## Ubiquitin-conjugating enzyme E2 1 (ubc1), Schizosaccharomyces pombe [O74810]

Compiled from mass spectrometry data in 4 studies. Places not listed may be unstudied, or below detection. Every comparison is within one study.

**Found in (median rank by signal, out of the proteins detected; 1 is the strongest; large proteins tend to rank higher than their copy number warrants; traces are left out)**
cultured cells	rank 1900 of 3000 (2 studies, 1500 to 2400)

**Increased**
phosphate-free medium for 4 h vs before starvation — Schizosaccharomyces pombe whole-cell lysates — 1.4-fold
phosphate-free medium for 8 h vs before starvation — Schizosaccharomyces pombe whole-cell lysates — 1.8-fold
phosphate-free medium for 12 h vs before starvation — Schizosaccharomyces pombe whole-cell lysates — 1.7-fold
phosphate-free medium for 24 h vs before starvation — Schizosaccharomyces pombe whole-cell lysates — 1.8-fold
phosphate starvation for 12 h vs phosphate-replete medium — culture medium of Schizosaccharomyces pombe cells grown in defined synthetic medium for 12 h — 3.2-fold (n=3)